XP_020924726.1, filamin-B isoform X7 in Sus scrofa

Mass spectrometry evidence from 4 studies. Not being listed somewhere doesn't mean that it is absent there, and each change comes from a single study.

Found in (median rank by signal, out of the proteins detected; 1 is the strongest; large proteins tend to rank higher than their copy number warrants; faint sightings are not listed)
* muscle satellite cells — rank 170 of 2700 (1 study)
* maxillary alveolar bone — rank 120 of 430 (1 study)
* mandibular alveolar bone — rank 180 of 400 (1 study)
* heart — rank 890 of 1700 (1 study)
* skeletal muscle (upper arm) — rank 860 of 1600 (1 study)
* skeletal muscle (thigh) — rank 930 of 1700 (1 study)